# Mus musculus Pdk2 ([Pyruvate dehydrogenase (acetyl-transferring)] kinase isozyme 2, mitochondrial)

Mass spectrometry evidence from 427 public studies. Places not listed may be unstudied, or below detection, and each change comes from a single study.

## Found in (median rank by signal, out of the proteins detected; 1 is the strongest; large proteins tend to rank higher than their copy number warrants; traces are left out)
left ventricle — no. 350 of 4600 (7 studies, 210 to 620)
right ventricle — no. 380 of 4800 (4 studies, 330 to 560)
adipose tissue — no. 480 of 6500 (1 study)
heart infarct border zone — no. 360 of 2900 (1 study)
muscle-tendon junction — no. 390 of 3400 (1 study)
brown adipose tissue — no. 420 of 3800 (12 studies, middle half 330 to 510)
soleus muscle — no. 410 of 3500 (8 studies, middle half 350 to 530)
right atrium — no. 540 of 5500 (2 studies, 430 to 660)
left atrium — no. 550 of 5300 (2 studies, 380 to 710)
kidney tubules — no. 600 of 6100 (2 studies, 470 to 730)
extensor digitorum longus muscle — no. 480 of 3400 (2 studies, 370 to 590)
heart — no. 480 of 3400 (38 studies, middle half 390 to 610)
cardiomyocytes — no. 340 of 1600 (4 studies, 220 to 440)
triceps brachii muscle — no. 400 of 2000 (1 study)
diaphragm — no. 720 of 6100 (1 study)
rectus femoris muscle — no. 490 of 2700 (1 study)
quadriceps muscle — no. 560 of 3100 (3 studies, 400 to 720)
tibialis anterior muscle — no. 440 of 2000 (3 studies, 440 to 490)
gastrocnemius muscle — no. 580 of 3100 (6 studies, 400 to 780)
skeletal muscle fibers — no. 410 of 1500 (3 studies, 290 to 540)
skeletal muscle — no. 620 of 3300 (15 studies, middle half 560 to 750)
heart left ventricle — no. 550 of 2500 (8 studies, middle half 340 to 640)
muscle — no. 650 of 3500 (2 studies, 530 to 780)
tendon — no. 820 of 3600 (1 study)
type II pneumocytes — no. 700 of 1600 (1 study)
hepatocytes — no. 1400 of 6600 (3 studies, 1200 to 2000)
midbrain — no. 1300 of 5100 (1 study)
cerebellum — no. 1400 of 5500 (9 studies, middle half 1200 to 1500)
kidney — no. 1300 of 5100 (26 studies, middle half 1100 to 1500)
kidney cortex — no. 800 of 1700 (1 study)
flexor digitorum brevis muscle — no. 800 of 1700 (1 study)
thalamus — no. 1900 of 8800 (1 study)
nucleus accumbens — no. 1500 of 5400 (1 study)
gonadal white adipocytes — no. 1900 of 7600 (1 study)
subcutaneous adipose tissue — no. 1800 of 6200 (2 studies, 1500 to 2000)
forebrain excitatory neurons — no. 1600 of 4700 (1 study)
prefrontal cortex — no. 1800 of 6200 (3 studies, 1700 to 2300)
brain — no. 1700 of 5100 (39 studies, middle half 1300 to 2000)
hippocampus — no. 1600 of 4400 (38 studies, middle half 1300 to 2000)
kidney glomerulus — no. 2300 of 8800 (1 study)
corpus callosum — no. 1700 of 5100 (2 studies, 950 to 2500)
olfactory bulb — no. 1700 of 4800 (2 studies, 1200 to 2100)
colon — no. 2100 of 7500 (5 studies, 1000 to 4800)
cerebral cortex — no. 1700 of 5000 (13 studies, middle half 1400 to 2000)
ventral tegmental area — no. 1400 of 3200 (1 study)
glomeruli — no. 2400 of 9700 (1 study)
hypothalamus — no. 2000 of 6200 (6 studies, 1800 to 2700)
dentate gyrus — no. 1700 of 4700 (1 study)
aortic root — no. 1300 of 2400 (1 study)
liver — no. 1800 of 5200 (69 studies, middle half 1600 to 2300)
intestine — no. 2200 of 7600 (3 studies, 1700 to 3600)
glomerulus — no. 1600 of 4100 (2 studies, 1400 to 1900)
mini-oocytes — no. 2000 of 6000 (1 study)
striatum — no. 2000 of 5700 (7 studies, 1700 to 2900)
gastric epithelial cells — no. 1800 of 4400 (1 study)
visceral adipose tissue — no. 2100 of 6300 (2 studies, 1900 to 2400)
brain endothelial cells — no. 1800 of 4300 (5 studies, 1400 to 2100)
aorta — no. 1800 of 4400 (3 studies, 1300 to 1900)
pancreas — no. 2400 of 7400 (2 studies, 1400 to 3400)
stomach — no. 2400 of 7700 (3 studies, 2200 to 2500)
gonadal adipose tissue — no. 2300 of 6400 (1 study)
cortex — no. 1600 of 3400 (4 studies, 1000 to 3000)
colon epithelial cells — no. 2400 of 6800 (3 studies, 1800 to 4100)
frontal cortex — no. 2200 of 5400 (2 studies, 1900 to 2400)
astrocytes — no. 2400 of 6800 (2 studies, 840 to 4100)
spinal cord — no. 1800 of 3500 (3 studies, 1600 to 1900)
hippocampal CA pyramidal cell layer — no. 1800 of 3800 (1 study)
Purkinje cells — no. 1500 of 2600 (1 study)
thoracic aorta — no. 2700 of 7900 (1 study)
submandibular gland — no. 1900 of 3900 (1 study)
mixed forebrain culture — no. 1800 of 3300 (1 study)
small intestine — no. 2600 of 6900 (1 study)
spinal cord stem cell cultures — no. 2800 of 7700 (1 study)
epididymal white adipose tissue — no. 2300 of 5500 (4 studies, 1600 to 3000)
testis — no. 2700 of 7200 (4 studies, 1100 to 3900)
cultured hippocampal neurons — no. 2100 of 4400 (1 study)
cortical GFP-negative cells — no. 2200 of 4700 (1 study)
jejunum — no. 2900 of 7600 (2 studies, 2600 to 3200)
distal colon — no. 2600 of 6000 (1 study)
colon epithelium (Mus musculus with Citrobacter rodentium) — no. 2700 of 6300 (1 study)
ileum — no. 2700 of 6100 (1 study)
intestinal epithelial cells — no. 3000 of 7300 (1 study)
Paneth cells — no. 2400 of 4600 (1 study)
forebrain — no. 3100 of 7600 (1 study)
sciatic nerve — no. 3000 of 7000 (3 studies, 2800 to 3600)
sperm — no. 2400 of 4600 (2 studies, 1500 to 3400)
proximal colon — no. 2800 of 5900 (1 study)
primary neurons — no. 3500 of 9200 (1 study)
lung — no. 3100 of 7000 (9 studies, middle half 1700 to 3600)
Paneth cells (Mus musculus with Salmonella enterica) — no. 2500 of 4600 (1 study)
fetal liver HSPCs — no. 2300 of 3800 (1 study)
subcutaneous white adipose tissue — no. 2900 of 6100 (3 studies, 2700 to 3300)
dorsal root ganglion — no. 3300 of 7900 (3 studies, 3300 to 3800)
dentate gyrus granule cell layer — no. 2300 of 3700 (1 study)
podocytes — no. 2800 of 5500 (2 studies, 1100 to 4600)
circle of Willis — no. 2400 of 4000 (1 study)
hippocampal graft (Homo sapiens with Mus musculus) — no. 3400 of 7600 (1 study)
sublingual gland — no. 2500 of 3900 (1 study)
spleen — no. 3700 of 8600 (3 studies, 1000 to 3700)
ovary — no. 3400 of 6900 (2 studies, 2900 to 3800)
colon (Mus musculus with Citrobacter rodentium) — no. 2800 of 4700 (1 study)
microglia — no. 3400 of 6700 (6 studies, 1000 to 4800)
large intestine — no. 3600 of 7300 (1 study)
pancreatic islets — no. 3600 of 7200 (2 studies, 3600 to 3700)
liver-recruited macrophages — no. 2900 of 4600 (1 study)
cecum — no. 2800 of 4200 (1 study)
calvarial osteoblasts — no. 3100 of 4800 (1 study)
embryonic stem cells — no. 3300 of 5500 (2 studies, 2100 to 4400)
small intestine epithelium — no. 3200 of 4900 (1 study)
bone marrow — no. 3500 of 5800 (2 studies, 1600 to 5500)
embryonic fibroblasts — no. 4300 of 8500 (2 studies, 4000 to 4600)
spermatogonia — no. 4000 of 7300 (1 study)
hippocampal neurons — no. 4100 of 7300 (2 studies, 3800 to 4300)
round spermatids — no. 3800 of 6100 (2 studies, 2700 to 4800)
retina — no. 4200 of 7300 (3 studies, 3900 to 4900)
CD4+ T cells — no. 4100 of 7100 (1 study)
cortical neurons — no. 3700 of 5500 (3 studies, 3100 to 6000)
cardiac outflow tract — no. 3900 of 6200 (1 study)
pelvis — no. 4100 of 6100 (1 study)
spermatocytes — no. 4400 of 7000 (1 study)
γδT17 cells — no. 4200 of 6100 (1 study)
cortical astrocytes — no. 4400 of 6500 (1 study)
peritoneal macrophages — no. 4500 of 6800 (1 study)
B cells — no. 5100 of 7500 (1 study)

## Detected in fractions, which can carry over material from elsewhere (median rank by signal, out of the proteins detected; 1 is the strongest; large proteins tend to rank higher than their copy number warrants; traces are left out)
gastrocnemius muscle, soluble fraction — no. 310 of 4300 (1 study)
skeletal muscle, mitochondria — no. 150 of 800 (2 studies, 130 to 160)
heart, mitochondria — no. 190 of 1300 (9 studies, middle half 190 to 220)
brown adipose tissue, mitochondria — no. 200 of 1100 (5 studies, 160 to 250)
skeletal muscle, soluble fraction — no. 420 of 3100 (1 study)
kidney, mitochondria — no. 330 of 1600 (1 study)
kidney, extracted fraction — no. 420 of 2300 (1 study)
heart left ventricle, soluble fraction — no. 600 of 3800 (1 study)
brain, mitochondria — no. 490 of 2400 (3 studies, 460 to 660)
brown adipocytes, mitochondria — no. 580 of 3200 (1 study)
heart, membranes — no. 740 of 4900 (1 study)
skeletal muscle, insoluble fraction — no. 460 of 1800 (1 study)
liver, mitochondria — no. 490 of 1600 (1 study)
heart, decellularized extracellular matrix — no. 750 of 2600 (1 study)
hippocampus, P2 membrane fraction — no. 850 of 2900 (1 study)
liver, cytoplasm — no. 1300 of 6600 (1 study)
cerebral cortex, synaptosomes — no. 1500 of 8100 (1 study)
hippocampus, synaptosomes — no. 910 of 3100 (3 studies, 450 to 1200)
cerebral cortex, synaptoneurosomes — no. 1200 of 5500 (2 studies, 640 to 1800)
brain, synaptoneurosomes — no. 1200 of 4300 (1 study)
kidney, nuclear extract — no. 1700 of 7200 (1 study)
striatum, synaptosomes — no. 2000 of 7800 (1 study)

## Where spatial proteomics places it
mitochondrion — cortical neurons, primary neurons, liver

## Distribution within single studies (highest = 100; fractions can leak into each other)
heart mitochondria 100, brown adipose tissue mitochondria 82, kidney mitochondria 31, liver mitochondria 23
podocytes 100, glomerular endothelial cells 6, mesangial cells 6
kidney 100, lung 2, thymus 1, spleen 1
muscle-tendon junction 100, skeletal muscle 95, tendon 41
heart 100, skeletal muscle 75, brain 52, kidney 30, down to spleen 5
dorsal spinal cord 100, sciatic nerve 34, dorsal root ganglion 28, paw skin 9

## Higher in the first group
B cells purified from lymph nodes of adult C57BL/6 mice | anti-CD40 + IL-4 (40 h) vs naive | 2.4-fold (n=3)
B cells purified from lymph nodes of adult C57BL/6 mice | anti-IgM (40 h) vs naive | 2.7-fold (n=3)
B cells purified from lymph nodes of adult C57BL/6 mice | anti-IgM + anti-CD40 (40 h) vs naive | 2.5-fold (n=3)
B cells purified from lymph nodes of adult C57BL/6 mice | anti-IgM + anti-CD40 + IL-4 (40 h) vs naive | 3.5-fold (n=3)
B cells purified from lymph nodes of adult C57BL/6 mice | anti-IgM + IL-4 (40 h) vs naive | 4.4-fold (n=3)
brain of C57BL/6J mice | 4 weeks vs 1 week of age | 5-fold (n=9)
mouse embryonic fibroblasts and early iPSC colonies during reprogramming with Yamanaka factors | CYLD-deficient vs wild-type, day 3 of reprogramming | 3.5-fold (n=3)
mouse embryonic fibroblasts and early iPSC colonies during reprogramming with Yamanaka factors | CYLD-deficient vs wild-type, day 4 of reprogramming | 2.4-fold (n=3)
heart mitochondria isolated from 17-week-old mice | Clpp knockout vs wild type | 2.4-fold (n=3)
mini-gut organoids grown from mouse Lgr5+ intestinal stem cells in Matrigel | differentiated enterocyte-like state (Wnt inhibition with IWP-2) vs crypt-like state (Wnt stimulation with CHIR99021) | 8.6-fold (n=3)
mini-gut organoids grown in Matrigel from mouse Lgr5+ intestinal stem cells | differentiated (Wnt inhibition, IWP-2) vs crypt-like (Wnt stimulation, CHIR99021) | 8.9-fold (n=3)
kidney of adult male C57Bl6 mice | 30% caloric restriction vs ad libitum feeding, both with vehicle | 1.5-fold (n=5)
kidney of C57BL/6J mice | 4 weeks vs 1 week of age | 1.9-fold (n=10)
liver of male C57BL/6 mice | NPLC0393 vs no NPLC0393, both with CCl4 | 1.6-fold (n=3)
liver of adult male C57BL/6J mice | high-fat diet vs normal chow diet | 1.7-fold (n=2)
liver of C57BL/6J mice | 4 weeks vs 1 week of age | 1.7-fold (n=10)
liver of mice | liver-specific Lonp1 knockout vs wild type | 1.7-fold (n=3)
allograft tumors of mouse melanoma cells grown in C57BL/6 mice | Ndufs4 knockout vs non-targeting control | 1.6-fold (n=4)
conditioned medium from ex vivo cultured perigonadal adipose tissue of adult male C57BL/6J mice | overfeeding-induced obesity vs ad libitum obesity | 4.2-fold (n=5)
sorted male germ cells from mouse testis | round spermatids vs late diplotene spermatocytes | 2.2-fold (n=3)
sorted male germ cells from mouse testis | zygotene vs leptotene spermatocytes | 2.7-fold (n=3)
subcutaneous white adipose tissue of male C57BL/6J mice | cold (5 °C) vs thermoneutral (30 °C), 3 weeks | 4-fold (n=5)

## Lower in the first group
splenic CD23+ B cells from mice, purified and stimulated in vitro | TLR9 ligand added vs none, in wild-type B cells stimulated with anti-IgM and anti-CD40 | 1.6-fold (n=4)
splenic CD23+ B cells from mice, purified and stimulated in vitro | TLR9 ligand added vs none, in Rock1 knockout B cells stimulated with anti-IgM and anti-CD40 | 1.7-fold (n=4)
EpCAM+ colonic epithelial cells sorted from distal colon of C57BL/6 mice | wild-type C. rodentium-attached cells (6 dpi) vs uninfected | 3.7-fold (n=3)
EpCAM+ colonic epithelial cells sorted from distal colon of C57BL/6 mice | CRM12 C. rodentium-attached cells (6 dpi) vs uninfected | 3-fold (n=3)
distal colon of mice | treated vs untreated | 2-fold (n=8)
duodenum of adult MCPT5Cre x ST2f/f mast cell ST2 conditional knockout mice | Hpb infection (day 14) vs naive, in mast cell ST2 cKO mice | 1.6-fold (n=4)
medium conditioned for 24 h by gonadal white adipose tissue adipocytes from high-fat-diet-fed mice | medium from Atg7 knockout adipocytes vs medium from wild type adipocytes, both on high-fat diet | 1.8-fold (n=4)
hearts of 26-day-old Bud23 fl/fl mice | Bud23 knockout (Mck-Cre) vs Cre-negative littermate control | 1.9-fold (n=3)
ultrapure mitochondria isolated from hearts of 17-week-old mice | Ssbp1 knockout vs control | 2-fold (n=5)
heart tissue of mice | heterozygous Chchd10 mutant knock-in vs wild type | 1.6-fold (n=4)
heart of young mice | cardiac-specific Cox10 knockout vs wild type | 1.4-fold (n=5)
Percoll-purified mitochondria from hearts of mice | Tfam knockout vs control | 2-fold (n=2)
Percoll-purified mitochondria from hearts of mice | Mterf4 knockout vs control | 2.1-fold (n=4)
Percoll-purified mitochondria from hearts of mice | Lrpprc knockout vs control | 1.9-fold (n=3)
hearts of mice | AAV wild-type Rbm20 vs PBS, in wild-type mice | 1.4-fold (n=4)
NP-40 soluble fraction of left ventricles of 14-17 week old mice | Rbm20 R636Q knock-in vs wild type | 1.4-fold (n=6)
inguinal white adipose tissue of adult male C57BL/6J mice | high-fat diet-induced obesity vs chow-fed control | 2-fold (n=5)
intestinal epithelial cells isolated from the colon of mice | wild-type Citrobacter rodentium infection vs uninfected | 2.5-fold (n=2)
kidney of adult mice | unilateral ureteral obstruction vs sham operation | 14-fold (n=5)
liver of male C57BL/6 mice | CCl4 vs olive oil control | 1.6-fold (n=3)
liver of mice | HPRT1 DsiRNA lipid nanoparticles vs no lipid nanoparticles, wild type | 2.4-fold (n=3)
livers of adult female mice after 24 h fasting | hepatocyte Tsc1 knockout with RagA GTP vs wild type | 1.6-fold (n=4)
cytoplasmic fraction of livers from 3-month-old C57BL/6 mice | hepatocyte-specific Atg7 knockout vs control | 2.7-fold
proximal colon of mice | treated vs untreated | 1.8-fold (n=8)
right ventricle of mice | Pkp2 conditional knockout vs control | 1.7-fold (n=5)
synaptic membrane fraction from striatum of mice | glutamatergic neuron-specific Fbxo7 knockout vs wild type | 1.8-fold (n=3)

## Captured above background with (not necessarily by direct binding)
alpha-TC1.6 mouse pancreatic alpha cells | SMNDC1 pull-down vs control pull-down | quantified only in SMNDC1 IP (n=2)

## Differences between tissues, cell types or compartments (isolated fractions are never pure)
Mus musculus brain | pericentric heterochromatin vs whole nuclei, brain | quantified only in brain nuclei (n=3)
Mus musculus synaptic membranes | cerebellum vs hippocampus, males | 2.5-fold higher (n=4)
Mus musculus | GFP-positive interneurons vs GFP-negative cells, both sham | 1.9-fold lower (n=6)
Mus musculus | distal vs proximal colon epithelium | 1.6-fold higher (n=4)
Mus musculus | dorsal spinal cord vs dorsal root ganglia | 3.6-fold higher (n=6)
Mus musculus mitochondria | heart vs skeletal muscle mitochondria, fed | 1.7-fold lower (n=5)
Mus musculus | kidney vs brain | 1.3-fold higher (n=2)
Mus musculus nuclear extract | kidney vs liver, ZT7 | 1.9-fold higher (n=3)
Mus musculus nuclear extract | kidney vs liver, ZT10 | 2-fold higher (n=3)
Mus musculus mitochondria | liver vs heart | 4.4-fold lower (n=5)
Mus musculus | lung vs kidney | 64-fold lower (n=3)
Mus musculus nuclear extract | lung vs liver, ZT10 | 2.9-fold lower (n=3)
Mus musculus | podocytes vs endothelial cells | 12-fold higher (n=5)
heart tissue of mice | right atrium vs right ventricle | 1.6-fold lower (n=3)
soleus muscle of mice, dissected into parts | tendon vs muscle-tendon junction | 2.6-fold lower (n=4)